**Macaca mulatta SYNGR3 (Synaptogyrin)**

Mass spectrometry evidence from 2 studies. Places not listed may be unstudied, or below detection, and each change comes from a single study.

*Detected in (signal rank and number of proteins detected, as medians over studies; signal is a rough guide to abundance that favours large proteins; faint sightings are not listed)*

  frontal pole [no. 160 of 6000 (1 study)]
  supramarginal gyrus [no. 170 of 6200 (1 study)]
  superior temporal gyrus [no. 190 of 6000 (1 study)]
  hypothalamus [no. 240 of 6100 (1 study)]
  hippocampus [no. 530 of 5800 (1 study)]
  entorhinal cortex [no. 270 of 1300 (1 study)]
  dorsolateral prefrontal cortex [no. 320 of 1100 (1 study)]
  primary visual cortex [no. 440 of 1200 (1 study)]
  pituitary gland [no. 3500 of 7200 (1 study)]